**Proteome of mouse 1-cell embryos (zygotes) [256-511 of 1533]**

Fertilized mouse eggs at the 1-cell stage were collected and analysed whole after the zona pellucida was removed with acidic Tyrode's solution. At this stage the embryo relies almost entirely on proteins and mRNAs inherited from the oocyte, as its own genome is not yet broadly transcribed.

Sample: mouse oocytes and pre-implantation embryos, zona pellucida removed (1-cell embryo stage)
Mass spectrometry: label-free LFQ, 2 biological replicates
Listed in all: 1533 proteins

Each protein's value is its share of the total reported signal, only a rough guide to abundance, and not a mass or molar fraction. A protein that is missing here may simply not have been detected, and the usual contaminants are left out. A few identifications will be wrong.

| gene name | accession | amount (%) | found in |
| --- | --- | --- | --- |
| Echs1 | Q8BH95 | 0.034 | 2/2 |
| Canx | P35564 | 0.034 | 2/2 |
| Rps19 | Q9CZX8 | 0.034 | 2/2 |
| Txndc5 | Q91W90 | 0.034 | 2/2 |
| Slc25a3 | Q8VEM8 | 0.034 | 2/2 |
| Cyb5r3 | Q9DCN2 | 0.033 | 2/2 |
| Ppp2r1a | Q76MZ3 | 0.033 | 2/2 |
| Ddt | O35215 | 0.033 | 2/2 |
| Nsfl1c | Q9CZ44 | 0.033 | 2/2 |
| Hsd17b10 | O08756 | 0.033 | 2/2 |
| Dlst | Q9D2G2 | 0.033 | 2/2 |
| Ipo5 | Q8BKC5 | 0.033 | 2/2 |
| Uchl3/Uchl4 | Q9JKB1 | 0.033 | 2/2 |
| Fahd2a | Q3TC72 | 0.032 | 2/2 |
| Nasp | Q99MD9 | 0.032 | 2/2 |
| Polr2g | P62488 | 0.032 | 2/2 |
| Tbca | P48428 | 0.031 | 2/2 |
| Rpsa | P14206 | 0.031 | 2/2 |
| Rars1 | Q9D0I9 | 0.031 | 2/2 |
| Uqcrc2 | Q9DB77 | 0.031 | 2/2 |
| Rgn | Q64374 | 0.031 | 2/2 |
| Rack1 | P68040 | 0.03 | 2/2 |
| Daglb | Q91WC9 | 0.03 | 2/2 |
| Eef1d | P57776 | 0.03 | 2/2 |
| Mthfd1 | Q922D8 | 0.03 | 2/2 |
| Rbbp7 | Q60973 | 0.029 | 2/2 |
| Cdk1 | P11440 | 0.029 | 2/2 |
| Rpn1 | Q91YQ5 | 0.029 | 2/2 |
| Usp15 | Q8R5H1 | 0.029 | 2/2 |
| Rps16 | P14131 | 0.029 | 2/2 |
| Ttc9c | Q810A3 | 0.029 | 2/2 |
| Rpn2 | Q9DBG6 | 0.029 | 2/2 |
| Arf5 | P84084 | 0.029 | 2/2 |
| Atp2a2 | O55143 | 0.029 | 2/2 |
| Upf1 | Q9EPU0 | 0.029 | 2/2 |
| Afg3l2 | Q8JZQ2 | 0.029 | 2/2 |
| Isyna1 | Q9JHU9 | 0.029 | 2/2 |
| Naa50 | Q6PGB6 | 0.028 | 2/2 |
| Rhoa/Rhoc | Q9QUI0 | 0.028 | 2/2 |
| Gstt2 | Q61133 | 0.028 | 2/2 |
| Rps8 | P62242 | 0.028 | 2/2 |
| Hadha | Q8BMS1 | 0.028 | 2/2 |
| Mif | P34884 | 0.028 | 2/2 |
| Uba6 | Q8C7R4 | 0.028 | 2/2 |
| Tmed9 | Q99KF1 | 0.028 | 2/2 |
| Rab4a | P56371 | 0.028 | 2/2 |
| Rpl12 | P35979 | 0.028 | 2/2 |
| Pafah1b1 | P63005 | 0.027 | 2/2 |
| Rab3gap2 | Q8BMG7 | 0.027 | 2/2 |
| Upp1 | P52624 | 0.027 | 2/2 |
| Gatd3 | Q9D172 | 0.027 | 2/2 |
| Hist1h2bp/H2bc12/H2bc3/… | Q8CGP2 | 0.027 | 2/2 |
| Atg16l1 | Q8C0J2 | 0.027 | 2/2 |
| Rab3gap1 | Q80UJ7 | 0.027 | 2/2 |
| Aifm1 | Q9Z0X1 | 0.026 | 2/2 |
| Tmed10 | Q9D1D4 | 0.026 | 2/2 |
| Edc4 | Q3UJB9 | 0.026 | 2/2 |
| Acta1/Actc1/Actg2/… | P68134 | 0.026 | 2/2 |
| Cops6 | O88545 | 0.026 | 2/2 |
| Prdx3 | P20108 | 0.026 | 2/2 |
| Vdac2 | Q60930 | 0.026 | 2/2 |
| Ube2g1 | P62254 | 0.026 | 2/2 |
| Ddost | O54734 | 0.026 | 2/2 |
| Cops8 | Q8VBV7 | 0.025 | 2/2 |
| Rps11 | P62281 | 0.025 | 2/2 |
| Cse1l | Q9ERK4 | 0.025 | 2/2 |
| Ak2 | Q9WTP6 | 0.025 | 2/2 |
| Ganab | Q8BHN3 | 0.025 | 2/2 |
| Psma6 | Q9QUM9 | 0.025 | 2/2 |
| Hint1 | P70349 | 0.025 | 2/2 |
| Cops5 | O35864 | 0.025 | 2/2 |
| Ndufa4 | Q62425 | 0.025 | 2/2 |
| Galm | Q8K157 | 0.024 | 2/2 |
| Prune1 | Q8BIW1 | 0.024 | 2/2 |
| Crym | O54983 | 0.024 | 2/2 |
| Acsl1 | P41216 | 0.024 | 2/2 |
| Get3 | O54984 | 0.023 | 2/2 |
| Oog1 | E9Q5G7 | 0.023 | 2/2 |
| Sec22b | O08547 | 0.023 | 2/2 |
| Cpt2 | P52825 | 0.023 | 2/2 |
| Dlat | Q8BMF4 | 0.023 | 2/2 |
| Dnaja4 | Q9JMC3 | 0.023 | 2/2 |
| Rps18 | P62270 | 0.023 | 2/2 |
| Rps4x | P62702 | 0.023 | 2/2 |
| Psmb5 | O55234 | 0.023 | 2/2 |
| Pycr3 | Q9DCC4 | 0.023 | 2/2 |
| Pafah1b3 | Q61205 | 0.023 | 2/2 |
| Rps25 | P62852 | 0.023 | 2/2 |
| Pitrm1 | Q8K411 | 0.023 | 2/2 |
| Fbp1 | Q9QXD6 | 0.022 | 2/2 |
| Uso1 | Q9Z1Z0 | 0.022 | 2/2 |
| Slc25a15 | Q9WVD5 | 0.022 | 2/2 |
| Copg1 | Q9QZE5 | 0.022 | 2/2 |
| Pfdn2 | O70591 | 0.022 | 2/2 |
| Qdpr | Q8BVI4 | 0.022 | 2/2 |
| Rps13 | P62301 | 0.022 | 2/2 |
| Dnajc7 | Q9QYI3 | 0.022 | 2/2 |
| Eif2s1 | Q6ZWX6 | 0.022 | 2/2 |
| Ncl | P09405 | 0.022 | 2/2 |
| Pfdn1 | Q9CWM4 | 0.022 | 2/2 |
| Adprh | P54923 | 0.022 | 2/2 |
| Cops2 | P61202 | 0.022 | 2/2 |
| Nutf2 | P61971 | 0.022 | 2/2 |
| Naca | Q60817 | 0.022 | 2/2 |
| Acp1 | Q9D358 | 0.022 | 2/2 |
| Eprs1 | Q8CGC7 | 0.022 | 2/2 |
| Pdzk1 | Q9JIL4 | 0.022 | 2/2 |
| Cox5a | P12787 | 0.021 | 2/2 |
| Rpl30 | P62889 | 0.021 | 2/2 |
| Ada | P03958 | 0.021 | 2/2 |
| Rplp0 | P14869 | 0.021 | 2/2 |
| Atp6v1b2 | P62814 | 0.021 | 2/2 |
| Rab1b | Q9D1G1 | 0.021 | 2/2 |
| Vma22 | Q8VE99 | 0.02 | 2/2 |
| Apoo | Q9DCZ4 | 0.02 | 2/2 |
| Ckap5 | A2AGT5 | 0.02 | 2/2 |
| Atp5pb | Q9CQQ7 | 0.02 | 2/2 |
| Myo5b | P21271 | 0.02 | 2/2 |
| Reep5 | Q60870 | 0.02 | 2/2 |
| Map4 | P27546 | 0.02 | 2/2 |
| Pabpc1 | P29341 | 0.02 | 2/2 |
| Uqcrc1 | Q9CZ13 | 0.02 | 2/2 |
| Tpmt | O55060 | 0.02 | 2/2 |
| Mat2b | Q99LB6 | 0.02 | 2/2 |
| Ctps1 | P70698 | 0.02 | 2/2 |
| Fh | P97807 | 0.02 | 2/2 |
| Snx12 | O70493 | 0.02 | 2/2 |
| Cdc42 | P60766 | 0.02 | 2/2 |
| Elmod2 | Q8BGF6 | 0.02 | 2/2 |
| Dnaja1 | P63037 | 0.02 | 2/2 |
| Pacsin2 | Q9WVE8 | 0.019 | 2/2 |
| Tpd52 | Q62393 | 0.019 | 2/2 |
| Ahcy | P50247 | 0.019 | 2/2 |
| Actr3 | Q99JY9 | 0.019 | 2/2 |
| Arcn1 | Q5XJY5 | 0.019 | 2/2 |
| Gars1 | Q9CZD3 | 0.019 | 2/2 |
| Rps15a | P62245 | 0.019 | 2/2 |
| Atl1 | Q8BH66 | 0.019 | 2/2 |
| Pgam1 | Q9DBJ1 | 0.019 | 2/2 |
| Psmb6 | Q60692 | 0.019 | 2/2 |
| Zp1 | Q62005 | 0.018 | 1/2 |
| Rps12 | P63323 | 0.018 | 2/2 |
| Usp5 | P56399 | 0.018 | 2/2 |
| Oosp1 | Q925U0 | 0.018 | 2/2 |
| Rps7 | P62082 | 0.018 | 2/2 |
| Nexn | Q7TPW1 | 0.018 | 2/2 |
| Glrx5 | Q80Y14 | 0.018 | 2/2 |
| Eif4e3 | Q9DBB5 | 0.018 | 2/2 |
| Psmd2 | Q8VDM4 | 0.018 | 2/2 |
| Eif2s3x/Eif2s3y | Q9Z0N1 | 0.018 | 2/2 |
| Rps20 | P60867 | 0.018 | 2/2 |
| Atg5 | Q99J83 | 0.018 | 2/2 |
| Lrrc47 | Q505F5 | 0.018 | 2/2 |
| Coro1c | Q9WUM4 | 0.018 | 2/2 |
| Sub1 | P11031 | 0.018 | 2/2 |
| Nlrp4e | Q66X19 | 0.017 | 2/2 |
| Dppa3 | Q8QZY3 | 0.017 | 2/2 |
| Rpl11 | Q9CXW4 | 0.017 | 2/2 |
| Hspa4l | P48722 | 0.017 | 2/2 |
| Rad23b | P54728 | 0.017 | 2/2 |
| Cyb5a | P56395 | 0.017 | 2/2 |
| Diaph1 | O08808 | 0.017 | 2/2 |
| Wdr82 | Q8BFQ4 | 0.017 | 2/2 |
| Ube2n | P61089 | 0.017 | 2/2 |
| Tlr13 | Q6R5N8 | 0.017 | 2/2 |
| Atp6v1g1 | Q9CR51 | 0.017 | 2/2 |
| Rhot1 | Q8BG51 | 0.017 | 2/2 |
| Glrx3 | Q9CQM9 | 0.017 | 2/2 |
| Ppa1 | Q9D819 | 0.017 | 2/2 |
| Eif4e1b | Q3UTA9 | 0.017 | 2/2 |
| Pdhb | Q9D051 | 0.017 | 2/2 |
| Vamp3/Vamp2 | P63024 | 0.016 | 2/2 |
| Tubb3 | Q9ERD7 | 0.016 | 2/2 |
| Tigar | Q8BZA9 | 0.016 | 2/2 |
| Tufm | Q8BFR5 | 0.016 | 2/2 |
| Vdac1 | Q60932 | 0.016 | 2/2 |
| Ppp1ca | P62137 | 0.016 | 2/2 |
| Psma5 | Q9Z2U1 | 0.016 | 2/2 |
| Fam162a | Q9D6U8 | 0.016 | 2/2 |
| Stoml2 | Q99JB2 | 0.016 | 2/2 |
| Pc | Q05920 | 0.016 | 2/2 |
| Sypl1 | O09117 | 0.016 | 2/2 |
| Tubb4a | Q9D6F9 | 0.016 | 1/2 |
| Cdk5 | P49615 | 0.016 | 2/2 |
| Fdft1 | P53798 | 0.015 | 2/2 |
| Fam151a | Q8QZW3 | 0.015 | 2/2 |
| Myl12b/Myl9 | Q3THE2 | 0.015 | 2/2 |
| Nceh1 | Q8BLF1 | 0.015 | 2/2 |
| Qars1 | Q8BML9 | 0.015 | 2/2 |
| Adh5 | P28474 | 0.015 | 2/2 |
| Atp5f1c | Q91VR2 | 0.015 | 2/2 |
| Chchd3 | Q9CRB9 | 0.015 | 2/2 |
| Sdha | Q8K2B3 | 0.015 | 2/2 |
| Fkbp4 | P30416 | 0.015 | 2/2 |
| Psma7 | Q9Z2U0 | 0.015 | 2/2 |
| Ptges3 | Q9R0Q7 | 0.015 | 2/2 |
| Aldh4a1 | Q8CHT0 | 0.015 | 2/2 |
| Tfam | P40630 | 0.015 | 2/2 |
| Khdc1c/Khdc1a | Q4KL78 | 0.015 | 2/2 |
| Rps3a | P97351 | 0.015 | 2/2 |
| Cnbp | P53996 | 0.015 | 2/2 |
| Idh1 | O88844 | 0.015 | 2/2 |
| Slc25a4 | P48962 | 0.015 | 2/2 |
| Aco1 | P28271 | 0.015 | 2/2 |
| Psmf1 | Q8BHL8 | 0.015 | 2/2 |
| Glmn | Q8BZM1 | 0.015 | 2/2 |
| Gys1 | Q9Z1E4 | 0.015 | 2/2 |
| Hadhb | Q99JY0 | 0.015 | 2/2 |
| Xpo1 | Q6P5F9 | 0.015 | 2/2 |
| Fkbp2 | P45878 | 0.014 | 2/2 |
| Psma4 | Q9R1P0 | 0.014 | 2/2 |
| Ranbp1 | P34022 | 0.014 | 2/2 |
| Rpl23a | P62751 | 0.014 | 2/2 |
| Rps10 | P63325 | 0.014 | 2/2 |
| Psma3 | O70435 | 0.014 | 2/2 |
| Tuba1a | P68369 | 0.014 | 2/2 |
| Hnrnpa2b1 | O88569 | 0.014 | 2/2 |
| Igf2bp3 | Q9CPN8 | 0.014 | 2/2 |
| Akap12 | Q9WTQ5 | 0.014 | 2/2 |
| Usp28 | Q5I043 | 0.014 | 2/2 |
| Rbx1 | P62878 | 0.014 | 2/2 |
| Snx3 | O70492 | 0.014 | 2/2 |
| Iars1 | Q8BU30 | 0.014 | 2/2 |
| Cdo1 | P60334 | 0.014 | 2/2 |
| Naxe | Q8K4Z3 | 0.014 | 2/2 |
| Vbp1 | P61759 | 0.014 | 2/2 |
| Ccdc69 | Q3TCJ8 | 0.014 | 2/2 |
| Mtco2 | P00405 | 0.014 | 2/2 |
| Eif4g1 | Q6NZJ6 | 0.014 | 2/2 |
| Rpl10a | P53026 | 0.013 | 2/2 |
| Etfb | Q9DCW4 | 0.013 | 2/2 |
| Cap1 | P40124 | 0.013 | 2/2 |
| Rpl14 | Q9CR57 | 0.013 | 2/2 |
| Copz1 | P61924 | 0.013 | 2/2 |
| Eif1ax/Eif1a | Q8BMJ3 | 0.013 | 2/2 |
| Vat1 | Q62465 | 0.013 | 2/2 |
| Ubqln1 | Q8R317 | 0.013 | 2/2 |
| Lrpap1 | P55302 | 0.013 | 2/2 |
| Lman2 | Q9DBH5 | 0.013 | 2/2 |
| Atp6v1c1 | Q9Z1G3 | 0.013 | 2/2 |
| G3bp2 | P97379 | 0.013 | 2/2 |
| Hnrnpa3 | Q8BG05 | 0.013 | 2/2 |
| Sh3bgrl3 | Q91VW3 | 0.013 | 2/2 |
| Fxr1 | Q61584 | 0.013 | 2/2 |
| Erp29 | P57759 | 0.013 | 2/2 |
| Zar1 | Q80SU3 | 0.013 | 2/2 |
| Ube2v1 | Q9CZY3 | 0.013 | 2/2 |
| Igbp1 | Q61249 | 0.013 | 2/2 |
| Uggt1 | Q6P5E4 | 0.013 | 2/2 |
| Slbp | P97440 | 0.013 | 2/2 |
| Pdha1 | P35486 | 0.013 | 2/2 |
| Gdf9 | Q07105 | 0.013 | 2/2 |
| Tcl1a | P56280 | 0.013 | 2/2 |
| Atp6v0d1 | P51863 | 0.013 | 2/2 |
| Gbe1 | Q9D6Y9 | 0.013 | 2/2 |
| Capza2 | P47754 | 0.013 | 2/2 |